SAOUHSC_01831 – Uncharacterized protein, Staphylococcus aureus [Q2FXK3]

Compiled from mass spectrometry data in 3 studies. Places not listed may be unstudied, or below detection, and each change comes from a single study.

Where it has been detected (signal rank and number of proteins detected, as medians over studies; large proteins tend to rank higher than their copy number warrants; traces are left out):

  cultured cells | #1200 of 1600 (1 study)

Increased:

  3.13 µM I16 vs DMSO, exponential phase — Staphylococcus aureus NCTC 8325 cultures in exponential growth phase — 2× (n=3)

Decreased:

  monensin-resistant mutant 3 vs susceptible parent strain — Staphylococcus aureus USA300 JE2 strains grown in Mueller-Hinton broth — 1.4× (n=2)